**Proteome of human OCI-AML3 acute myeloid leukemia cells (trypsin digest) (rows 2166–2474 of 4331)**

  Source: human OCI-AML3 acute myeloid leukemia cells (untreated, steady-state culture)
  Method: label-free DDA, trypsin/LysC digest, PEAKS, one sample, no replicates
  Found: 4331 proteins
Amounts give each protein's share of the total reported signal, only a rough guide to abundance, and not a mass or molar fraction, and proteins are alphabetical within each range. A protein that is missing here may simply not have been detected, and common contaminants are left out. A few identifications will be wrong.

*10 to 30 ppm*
gene name,accession
ABCF3,Q9NUQ8
ACSL3,O95573
ADA,P00813
ADO,Q96SZ5
AGTPBP1,Q9UPW5
AKR7A2,O43488
ANAPC7,Q9UJX3
ANPEP,P15144
ANXA1,P04083
ARL6IP5,O75915
ARPC4,P59998
ARPP19,P56211
ASCC3,Q8N3C0
ATG7,O95352
ATL2,Q8NHH9
ATP11A,P98196
ATP8B4,Q8TF62
BACC1,Q8IXM2
BRAP,Q7Z569
C11orf98,E9PRG8
CAMK1,Q14012
CAPN2,P17655
CBL,P22681
CCDC117,Q8IWD4
CCDC59,Q9P031
CCNB1,P14635
CCNT1,O60563
CCPG1,Q9ULG6
CD4,P01730
CDC40,O60508
CDK2,P24941
CDV3,Q9UKY7
CGAS,Q8N884
CHMP1B,Q7LBR1
CHMP5,Q9NZZ3
CHURC1,Q8WUH1
CIAO1,O76071
CIP2A,Q8TCG1
CISD3,P0C7P0
CKS1B,P61024
CLN6,Q9NWW5
CLP1,Q92989
CMTM6,Q9NX76
COPS5,Q92905
COQ3,Q9NZJ6
COQ7,Q99807
CRYZL1,O95825
CSTF1,Q05048
CTDSPL2,Q05D32
CTSA,P10619
CUL5,Q93034
CUSTOS,Q96C57
CWC22,Q9HCG8
DAG1,Q14118
DBNL,Q9UJU6
DDX31,Q9H8H2
DDX39A,O00148
DDX55,Q8NHQ9
DFFA,O00273
DHCR7,Q9UBM7
DHRS7B,Q6IAN0
DHX16,O60231
DHX37,Q8IY37
DHX38,Q92620
DIMT1,Q9UNQ2
DIS3L2,Q8IYB7
DPF2,Q92785
DPM3,Q9P2X0
DUSP12,Q9UNI6
DUSP23,Q9BVJ7
DYNC1LI2,O43237
EIF2B3,Q9NR50
EIF4A2,Q14240
ELANE,P08246
ELF1,P32519
EML2,O95834
ERCC6L,Q2NKX8
ERI1,Q8IV48
ETFDH,Q16134
ETHE1,O95571
EXOSC9,Q06265
FAF2,Q96CS3
FAHD2A,Q96GK7
FAM210A,Q96ND0
FCF1,Q9Y324
FHIP2A,Q5W0V3
FHL3,Q13643
FLYWCH2,Q96CP2
FNTA,P49354
FOXRED1,Q96CU9
FUBP1,Q96AE4
GALNT2,Q10471
GAMT,Q14353
GBA1,P04062
GCA,P28676
GCSH,P23434
GEMIN6,Q8WXD5
GGA1,Q9UJY5
GHITM,Q9H3K2
GINS1,Q14691
GINS3,Q9BRX5
GK,P32189
GLIPR2,Q9H4G4
GLRX,P35754
GNG2,P59768
GNPAT,O15228
GNPDA1,P46926
GPATCH4,Q5T3I0
GTF2E2,P29084
GTF3C2,Q8WUA4
GUK1,Q16774
HAUS3,Q68CZ6
HEATR3,Q7Z4Q2
HEXA,P06865
HM13,Q8TCT9
HSF1,Q00613
IKBIP,Q70UQ0
IMMT,Q16891
INTS14,Q96SY0
IRF2BP2,Q7Z5L9
IRS2,Q9Y4H2
IRX5,P78411
ISY1,Q9ULR0
KCMF1,Q9P0J7
KDM3B,Q7LBC6
KDSR,Q06136
KIFBP,Q96EK5
KPNA3,O00505
LAMTOR3,Q9UHA4
LCLAT1,Q6UWP7
LRRC57,Q8N9N7
LYN,P07948
MAD1L1,Q9Y6D9
MCRIP2,Q9BUT9
MED15,Q96RN5
MESD,Q14696
METTL14,Q9HCE5
MFSD10,Q14728
MMS19,Q96T76
MNAT1,P51948
MOB3A,Q96BX8
MPG,P29372
MRGBP,Q9NV56
MRPL13,Q9BYD1
MRPL24,Q96A35
MRPL27,Q9P0M9
MRPL43,Q8N983
MRPL53,Q96EL3
MRPL57,Q9BQC6
MRPS14,O60783
MRPS17,Q9Y2R5
MRPS18B,Q9Y676
MRPS31,Q92665
MRPS6,P82932
MRRF,Q96E11
MSH3,P20585
MTOR,P42345
MTRR,Q9UBK8
MYL6,P60660
NARS2,Q96I59
NCAPH2,Q6IBW4
NCS1,P62166
NDUFB6,O95139
NFYB,P25208
NLE1,Q9NVX2
NOB1,Q9ULX3
NR2C2AP,Q86WQ0
NSD2,O96028
NSFL1C,Q9UNZ2
NUDCD2,Q8WVJ2
NUDT4,Q9NZJ9
NUDT9,Q9BW91
NUF2,Q9BZD4
NUP58,Q9BVL2
NXT2,Q9NPJ8
OGFOD1,Q8N543
OSBPL9,Q96SU4
OSGEP,Q9NPF4
PAIP1,Q9H074
PARP10,Q53GL7
PARP14,Q460N5
PARVG,Q9HBI0
PCMTD1,Q96MG8
PCYT1A,P49585
PCYT2,Q99447
PDIA5,Q14554
PDP1,Q9P0J1
PDXDC1,Q6P996
PDXP,Q96GD0
PEX11B,O96011
PHACTR3,Q96KR7
PIK3C3,Q8NEB9
PIK3R4,Q99570
PINX1,Q96BK5
PMPCA,Q10713
PNO1,Q9NRX1
POGK,Q9P215
POGLUT1,Q8NBL1
POLDIP2,Q9Y2S7
POLR1E,Q9GZS1
POLR2F,P61218
POLR2G,P62487
POLRMT,O00411
PPAN,Q9NQ55
PPFIA2,O75334
PPM1A,P35813
PPP1CB,P62140
PPP1R21,Q6ZMI0
PPP4R3A,Q6IN85
PPP4R3B,Q5MIZ7
PPP5C,P53041
PREX1,Q8TCU6
PRIM2,P49643
PRKAA1,Q13131
PRNP,P04156
PRRC2A,P48634
PSD4,Q8NDX1
PSMD5,Q16401
QTRT2,Q9H974
RAB34,Q9BZG1
RABGAP1L,Q5R372
RALGAPA2,Q2PPJ7
RAP1A,P62834
RBM42,Q9BTD8
RDH14,Q9HBH5
RFC1,P35251
RFX5,P48382
RIGI,O95786
RMDN1,Q96DB5
RPF2,Q9H7B2
RPRD1A,Q96P16
RPTOR,Q8N122
RRP7A,Q9Y3A4
RTCA,O00442
S100A9,P06702
SARS2,Q9NP81
SCAF8,Q9UPN6
SCO2,O43819
SCP2,P22307
SDHAF4,Q5VUM1
SDSL,Q96GA7
SEC24B,O95487
SELENOH,Q8IZQ5
SFSWAP,Q12872
SHPK,Q9UHJ6
SKA3,Q8IX90
SLAIN2,Q9P270
SLC25A11,Q02978
SLC25A12,O75746
SLC25A24,Q6NUK1
SLC35B2,Q8TB61
SNX12,Q9UMY4
SPG7,Q9UQ90
SRBD1,Q8N5C6
SREK1,Q8WXA9
SRFBP1,Q8NEF9
STAMBP,O95630
STAT2,P52630
STK24,Q9Y6E0
STK26,Q9P289
STK39,Q9UEW8
STX5,Q13190
TARBP1,Q13395
TATDN1,Q6P1N9
TBC1D13,Q9NVG8
TBCD,Q9BTW9
TBK1,Q9UHD2
TERF2,Q15554
TEX10,Q9NXF1
TFB2M,Q9H5Q4
THUMPD1,Q9NXG2
TIGAR,Q9NQ88
TIMM8B,Q9Y5J9
TM9SF3,Q9HD45
TMEM165,Q9HC07
TMEM214,Q6NUQ4
TMEM263,Q8WUH6
TMX4,Q9H1E5
TONSL,Q96HA7
TOR1B,O14657
TRAFD1,O14545
TRAPPC5,Q8IUR0
TRAPPC8,Q9Y2L5
TRIM38,O00635
TRIR,Q9BQ61
TSEN15,Q8WW01
TUBGCP3,Q96CW5
UBA5,Q9GZZ9
UBQLN4,Q9NRR5
UQCC2,Q9BRT2
VPS16,Q9H269
VPS18,Q9P253
VPS33A,Q96AX1
VPS45,Q9NRW7
VPS51,Q9UID3
WARS2,Q9UGM6
WDR26,Q9H7D7
WDR81,Q562E7
WDR91,A4D1P6
YAF2,Q8IY57
YTHDC1,Q96MU7
YTHDF3,Q7Z739
ZCCHC8,Q6NZY4
ZDHHC5,Q9C0B5
ZMAT2,Q96NC0
ZMYM2,Q9UBW7
ZNF24,P17028
ZNF384,Q8TF68
ZNF622,Q969S3